**Oryza sativa LOC_Os03g09020 (Os03g0189600 protein)**

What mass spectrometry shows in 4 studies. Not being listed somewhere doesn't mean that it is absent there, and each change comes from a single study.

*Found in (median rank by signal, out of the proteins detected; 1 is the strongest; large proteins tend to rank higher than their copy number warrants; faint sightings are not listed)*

* seedling	no. 300 of 4200 (1 study)
* leaf	no. 810 of 4500 (2 studies, 240 to 1400)
* shoot (Oryza sativa with Rhizoctonia solani)	no. 1200 of 4300 (1 study)
* shoot	no. 1300 of 4300 (1 study)

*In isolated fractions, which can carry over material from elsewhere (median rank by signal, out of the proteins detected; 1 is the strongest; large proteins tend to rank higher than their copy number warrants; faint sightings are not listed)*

* shoot, extracellular vesicles	no. 1100 of 3900 (1 study)